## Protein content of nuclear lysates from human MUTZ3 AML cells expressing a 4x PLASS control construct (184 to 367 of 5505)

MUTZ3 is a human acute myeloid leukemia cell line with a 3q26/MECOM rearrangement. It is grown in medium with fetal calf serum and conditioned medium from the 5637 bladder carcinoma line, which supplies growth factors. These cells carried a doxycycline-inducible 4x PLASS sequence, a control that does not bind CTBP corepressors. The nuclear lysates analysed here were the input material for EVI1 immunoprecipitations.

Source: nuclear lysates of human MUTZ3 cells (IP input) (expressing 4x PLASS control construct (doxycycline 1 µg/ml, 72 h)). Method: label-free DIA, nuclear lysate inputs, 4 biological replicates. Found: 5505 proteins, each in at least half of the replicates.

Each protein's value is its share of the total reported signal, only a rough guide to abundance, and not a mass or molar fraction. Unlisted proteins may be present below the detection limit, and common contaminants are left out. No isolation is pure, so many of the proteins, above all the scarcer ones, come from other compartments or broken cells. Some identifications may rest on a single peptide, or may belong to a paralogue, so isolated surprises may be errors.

| rank | gene | protein | amount (ppm) |
| --- | --- | --- | --- |
| 184 | RUVBL2 | RuvB-like 2 | 780 |
| 185 | NOP56 | Nucleolar protein 56 | 780 |
| 186 | VRK1 | Serine/threonine-protein kinase VRK1 | 770 |
| 187 | RPL18 | Large ribosomal subunit protein eL18 | 760 |
| 188 | NOLC1 | Nucleolar and coiled-body phosphoprotein 1 | 760 |
| 189 | THRAP3 | Thyroid hormone receptor-associated protein 3 | 760 |
| 190 | MIF | Macrophage migration inhibitory factor | 760 |
| 191 | RPS3 | Small ribosomal subunit protein uS3 | 760 |
| 192 | G3BP1 | Ras GTPase-activating protein-binding protein 1 | 740 |
| 193 | PDS5A | Sister chromatid cohesion protein PDS5 homolog A | 730 |
| 194 | CSTF3 | Cleavage stimulation factor subunit 3 | 730 |
| 195 | DKC1 | H/ACA ribonucleoprotein complex subunit DKC1 | 730 |
| 196 | GMFG | Glia maturation factor gamma | 730 |
| 197 | LIMS1 | LIM and senescent cell antigen-like-containing domain protein 1 | 730 |
| 198 | RALB | Ras-related protein Ral-B | 730 |
| 199 | RPL23A | Large ribosomal subunit protein uL23 | 720 |
| 200 | TCOF1 | Treacle protein | 720 |
| 201 | PDS5B | Sister chromatid cohesion protein PDS5 homolog B | 710 |
| 202 | PARVG | Gamma-parvin | 700 |
| 203 | RBBP4 | Histone-binding protein RBBP4 | 700 |
| 204 | FBL | rRNA 2'-O-methyltransferase fibrillarin | 700 |
| 205 | PKM | Pyruvate kinase PKM | 690 |
| 206 | DDB2 | DNA damage-binding protein 2 | 690 |
| 207 | DHX15 | ATP-dependent RNA helicase DHX15 | 690 |
| 208 | ELAC2 | Zinc phosphodiesterase ELAC protein 2 | 680 |
| 209 | A0A1W2PNV4 | readthrough, Actin-related protein 2/3 complex subunit 1A | 680 |
| 210 | S100A4 | Protein S100-A4 | 680 |
| 211 | ILF3 | Interleukin enhancer-binding factor 3 | 670 |
| 212 | RPS13 | Small ribosomal subunit protein uS15 | 670 |
| 213 | RPL7A | Large ribosomal subunit protein eL8 | 670 |
| 214 | DDX42 | ATP-dependent RNA helicase DDX42 | 670 |
| 215 | COX6C | Cytochrome c oxidase subunit 6C | 670 |
| 216 | SF3B6 | Splicing factor 3B subunit 6 | 660 |
| 217 | C1orf167 | Uncharacterized protein C1orf167 | 660 |
| 218 | SRP14 | Signal recognition particle 14 kDa protein | 660 |
| 219 | RRP1B | Ribosomal RNA processing protein 1 homolog B | 650 |
| 220 | CSTF1 | Cleavage stimulation factor subunit 1 | 650 |
| 221 | ARGLU1 | Arginine and glutamate-rich protein 1 | 650 |
| 222 | GEMIN5 | Gem-associated protein 5 | 640 |
| 223 | RPL14 | Large ribosomal subunit protein eL14 | 640 |
| 224 | EFTUD2 | 116 kDa U5 small nuclear ribonucleoprotein component | 630 |
| 225 | PHF5A | PHD finger-like domain-containing protein 5A | 630 |
| 226 | PRPF8 | Pre-mRNA-processing-splicing factor 8 | 620 |
| 227 | PHF6 | PHD finger protein 6 | 620 |
| 228 | SF3B1 | Splicing factor 3B subunit 1 | 620 |
| 229 | ACTL6A | Actin-like protein 6A | 620 |
| 230 | VDAC1 | Non-selective voltage-gated ion channel VDAC1 | 620 |
| 231 | HSD17B4 | Peroxisomal multifunctional enzyme type 2 | 610 |
| 232 | ATP5PD | ATP synthase peripheral stalk subunit d, mitochondrial | 610 |
| 233 | ATAD3A | ATPase family AAA domain-containing protein 3A | 610 |
| 234 | HSPA5 | Endoplasmic reticulum chaperone BiP | 610 |
| 235 | CUL3 | Cullin-3 | 610 |
| 236 | LSM2 | U6 snRNA-associated Sm-like protein LSm2 | 610 |
| 237 | RPL6 | Large ribosomal subunit protein eL6 | 600 |
| 238 | CDC42 | Cell division control protein 42 homolog | 600 |
| 239 | OAS2 | 2'-5'-oligoadenylate synthase 2 | 590 |
| 240 | FIP1L1 | Pre-mRNA 3'-end-processing factor FIP1 | 580 |
| 241 | COX4I1 | Cytochrome c oxidase subunit 4 isoform 1, mitochondrial | 580 |
| 242 | HNRNPF | Heterogeneous nuclear ribonucleoprotein F | 580 |
| 243 | MCTS1 | Malignant T-cell-amplified sequence 1 | 580 |
| 244 | KHSRP | Far upstream element-binding protein 2 | 570 |
| 245 | RPL12 | Large ribosomal subunit protein uL11 | 570 |
| 246 | TKT | Transketolase | 570 |
| 247 | TUBB4A | Tubulin beta-4A chain | 570 |
| 248 | SRSF6 | Serine/arginine-rich splicing factor 6 | 560 |
| 249 | QKI | KH domain-containing RNA-binding protein QKI | 560 |
| 250 | LYAR | Cell growth-regulating nucleolar protein | 560 |
| 251 | SEPTIN9 | Septin-9 | 560 |
| 252 | RPS14 | Small ribosomal subunit protein uS11 | 550 |
| 253 | SNRPC | U1 small nuclear ribonucleoprotein C | 550 |
| 254 | CBFB | Core-binding factor subunit beta | 550 |
| 255 | RPS19 | Small ribosomal subunit protein eS19 | 550 |
| 256 | RPSA | Small ribosomal subunit protein uS2 | 550 |
| 257 | ANPEP | Aminopeptidase N | 550 |
| 258 | UBE2N | Ubiquitin-conjugating enzyme E2 N | 540 |
| 259 | SNRNP40 | U5 small nuclear ribonucleoprotein 40 kDa protein | 540 |
| 260 | PPP1R8 | Nuclear inhibitor of protein phosphatase 1 | 540 |
| 261 | TOP2B | DNA topoisomerase 2-beta | 540 |
| 262 | TARDBP | TAR DNA-binding protein 43 | 540 |
| 263 | ATP5PO | ATP synthase peripheral stalk subunit OSCP, mitochondrial | 540 |
| 264 | NCKAP1L | Nck-associated protein 1-like | 540 |
| 265 | SNRNP200 | U5 small nuclear ribonucleoprotein 200 kDa helicase | 530 |
| 266 | TRIR | Telomerase RNA component interacting RNase | 530 |
| 267 | PA2G4 | Proliferation-associated protein 2G4 | 530 |
| 268 | ANP32A | Acidic leucine-rich nuclear phosphoprotein 32 family member A | 530 |
| 269 | CSTF2 | Cleavage stimulation factor subunit 2 | 530 |
| 270 | ARPC3 | Actin-related protein 2/3 complex subunit 3 | 530 |
| 271 | SMU1 | WD40 repeat-containing protein SMU1 | 520 |
| 272 | UQCRFS1 | Cytochrome b-c1 complex subunit Rieske, mitochondrial | 520 |
| 273 | ATP5F1D | ATP synthase F(1) complex subunit delta, mitochondrial | 520 |
| 274 | DDX3X | ATP-dependent RNA helicase DDX3X | 520 |
| 275 | ATP5MF-PTCD1 | ATP5MF-PTCD1 readthrough, ATP5MF-PTCD1 readthrough | 520 |
| 276 | ACIN1 | Isoform of Q9UKV3, Apoptotic chromatin condensation inducer in the nucleus | 510 |
| 277 | DDX23 | Probable ATP-dependent RNA helicase DDX23 | 510 |
| 278 | RPL26 | Large ribosomal subunit protein uL24 | 510 |
| 279 | EIF2AK2 | Interferon-induced, double-stranded RNA-activated protein kinase | 510 |
| 280 | UBE2I | SUMO-conjugating enzyme UBC9 | 510 |
| 281 | MAPRE1 | Microtubule-associated protein RP/EB family member 1 | 510 |
| 282 | COX5A | Cytochrome c oxidase subunit 5A, mitochondrial | 510 |
| 283 | HSP90AB1 | Heat shock protein HSP 90-beta | 510 |
| 284 | PRPF40A | Pre-mRNA-processing factor 40 homolog A | 510 |
| 285 | VCP | Transitional endoplasmic reticulum ATPase | 510 |
| 286 | HSPE1 | 10 kDa heat shock protein, mitochondrial | 500 |
| 287 | RPS23 | Small ribosomal subunit protein uS12 | 500 |
| 288 | EIF2S1 | Eukaryotic translation initiation factor 2 subunit 1 | 500 |
| 289 | RAB5C | Ras-related protein Rab-5C | 500 |
| 290 | TRIM28 | Transcription intermediary factor 1-beta | 500 |
| 291 | HDGFL2 | Hepatoma-derived growth factor-related protein 2 | 500 |
| 292 | RBM3 | RNA-binding protein 3 | 490 |
| 293 | ELMO1 | Engulfment and cell motility protein 1 | 490 |
| 294 | CAND1 | Cullin-associated NEDD8-dissociated protein 1 | 490 |
| 295 | LSM8 | U6 snRNA-associated Sm-like protein LSm8 | 490 |
| 296 | TPM3 | Tropomyosin alpha-3 chain | 490 |
| 297 | POLR2E | DNA-directed RNA polymerases I, II, and III subunit RPABC1 | 490 |
| 298 | TCEA1 | Transcription elongation factor A protein 1 | 480 |
| 299 | RTCB | RNA-splicing ligase RtcB homolog | 480 |
| 300 | BCAS2 | Pre-mRNA-splicing factor SPF27 | 480 |
| 301 | OAS3 | 2'-5'-oligoadenylate synthase 3 | 480 |
| 302 | COX5B | Cytochrome c oxidase subunit 5B, mitochondrial | 480 |
| 303 | RPLP1 | Large ribosomal subunit protein P1 | 480 |
| 304 | RPS20 | Small ribosomal subunit protein uS10 | 480 |
| 305 | PTBP3 | Polypyrimidine tract-binding protein 3 | 480 |
| 306 | RPLP0 | Large ribosomal subunit protein uL10 | 480 |
| 307 | DDX47 | Probable ATP-dependent RNA helicase DDX47 | 480 |
| 308 | GSTK1 | Glutathione S-transferase kappa 1 | 480 |
| 309 | PPP1CC | Serine/threonine-protein phosphatase PP1-gamma catalytic subunit | 470 |
| 310 | ELF1 | ETS-related transcription factor Elf-1 | 470 |
| 311 | TMEM132E | Transmembrane protein 132E | 470 |
| 312 | USP39 | Ubiquitin carboxyl-terminal hydrolase 39 | 470 |
| 313 | RPL4 | Large ribosomal subunit protein uL4 | 470 |
| 314 | LDB2 | LIM domain-binding protein 2 | 470 |
| 315 | FERMT3 | Fermitin family homolog 3 | 470 |
| 316 | RAP1B | Ras-related protein Rap-1b | 470 |
| 317 | SIN3A | Paired amphipathic helix protein Sin3a | 470 |
| 318 | RB1 | Retinoblastoma-associated protein | 460 |
| 319 | CPSF7 | Cleavage and polyadenylation specificity factor subunit 7 | 460 |
| 320 | LUC7L | Putative RNA-binding protein Luc7-like 1 | 460 |
| 321 | ICAM3 | Intercellular adhesion molecule 3 | 460 |
| 322 | POLDIP3 | Polymerase delta-interacting protein 3 | 460 |
| 323 | SNRPGP15/SNRPG | Putative small nuclear ribonucleoprotein G-like protein 15 | 460 |
| 324 | ACAT1 | Acetyl-CoA acetyltransferase, mitochondrial | 460 |
| 325 | SSB | Lupus La protein | 460 |
| 326 | ARF6 | ADP-ribosylation factor 6 | 460 |
| 327 | SATB1 | DNA-binding protein SATB1 | 460 |
| 328 | STK10 | Serine/threonine-protein kinase 10 | 450 |
| 329 | CDC5L | Cell division cycle 5-like protein | 450 |
| 330 | YWHAG | 14-3-3 protein gamma | 450 |
| 331 | BRD4 | Bromodomain-containing protein 4 | 450 |
| 332 | PABPN1 | Polyadenylate-binding protein 2 | 450 |
| 333 | CYB5R3 | NADH-cytochrome b5 reductase 3 | 450 |
| 334 | CLIC1 | Chloride intracellular channel protein 1 | 450 |
| 335 | SDHA | Succinate dehydrogenase [ubiquinone] flavoprotein subunit, mitochondrial | 450 |
| 336 | CGGBP1 | CGG triplet repeat-binding protein 1 | 440 |
| 337 | PRPF3 | U4/U6 small nuclear ribonucleoprotein Prp3 | 440 |
| 338 | SF3A1 | Splicing factor 3A subunit 1 | 440 |
| 339 | ACTR1A | Alpha-centractin | 440 |
| 340 | EIF2S2 | Eukaryotic translation initiation factor 2 subunit 2 | 440 |
| 341 | ILK | Scaffold protein ILK | 440 |
| 342 | ARF3/ARF1 | ADP-ribosylation factor 3 | 440 |
| 343 | LGALS9 | Galectin-9 | 440 |
| 344 | RAD21 | Double-strand-break repair protein rad21 homolog | 440 |
| 345 | RPL17 | Large ribosomal subunit protein uL22 | 440 |
| 346 | NUMA1 | Nuclear mitotic apparatus protein 1 | 440 |
| 347 | RPL27 | Large ribosomal subunit protein eL27 | 430 |
| 348 | HSP90AA1 | Heat shock protein HSP 90-alpha | 430 |
| 349 | H2BC11/H2BC17/H2BC3/… | Histone H2B type 1-J | 430 |
| 350 | SH3BP1 | SH3 domain-binding protein 1 | 430 |
| 351 | EHD2 | EH domain-containing protein 2 | 430 |
| 352 | GLUD1 | Glutamate dehydrogenase 1, mitochondrial | 430 |
| 353 | NPM3 | Nucleoplasmin-3 | 430 |
| 354 | LSM3 | U6 snRNA-associated Sm-like protein LSm3 | 430 |
| 355 | SPTBN1 | Spectrin beta chain, non-erythrocytic 1 | 430 |
| 356 | CPSF1 | Cleavage and polyadenylation specificity factor subunit 1 | 420 |
| 357 | HSD17B10 | 3-hydroxyacyl-CoA dehydrogenase type-2 | 420 |
| 358 | RPS8 | Small ribosomal subunit protein eS8 | 420 |
| 359 | RDX | Radixin | 420 |
| 360 | TOMM22 | Mitochondrial import receptor subunit TOM22 homolog | 420 |
| 361 | FAM162A | Protein FAM162A | 420 |
| 362 | DDX19A | ATP-dependent RNA helicase DDX19A | 420 |
| 363 | PRPF6 | Pre-mRNA-processing factor 6 | 410 |
| 364 | VDAC2 | Non-selective voltage-gated ion channel VDAC2 | 410 |
| 365 | RPL10A | Large ribosomal subunit protein uL1 | 410 |
| 366 | RPL35A | Large ribosomal subunit protein eL33 | 410 |
| 367 | DOCK8 | Dedicator of cytokinesis protein 8 | 410 |